## Staphylococcus aureus SAUSA300_1905 (Peptidase C45 hydrolase domain-containing protein) [A0A0H2XGB4]

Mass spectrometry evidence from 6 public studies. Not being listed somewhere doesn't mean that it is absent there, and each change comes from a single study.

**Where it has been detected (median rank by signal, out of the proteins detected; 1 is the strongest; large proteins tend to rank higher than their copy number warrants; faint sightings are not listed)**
* cultured cells: #760 of 1400 (3 studies, 360 to 1200)

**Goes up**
* 16 h vs 3 h of growth, in cells of Staphylococcus aureus USA300 LAC grown in TSB: 2.3x (n=4)
* growth on bovine serum vs growth on BHI, in Staphylococcus aureus JE2 (MRSA) cultures grown on agar: 3.3x (n=5)
* growth in milk vs growth on BHI, in Staphylococcus aureus JE2 (MRSA) cultures grown on agar: 8.5x (n=5)
* growth in milk vs growth on bovine serum, in Staphylococcus aureus JE2 (MRSA) cultures grown on agar: 2.6x (n=5)

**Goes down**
* cefazolin (16 µg/mL) vs untreated, in Staphylococcus aureus USA300 JE2 cultures in BHI broth: 1.8x (n=3)

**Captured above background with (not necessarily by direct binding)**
* probe Cl-PM-P1 1 µM vs DMSO, in probe-labelled Staphylococcus aureus USA300 cells, avidin pull-down: 4.1x (n=4)
* probe Cl-PM-P1 10 µM vs DMSO, in probe-labelled Staphylococcus aureus USA300 cells, avidin pull-down: 34x (n=4)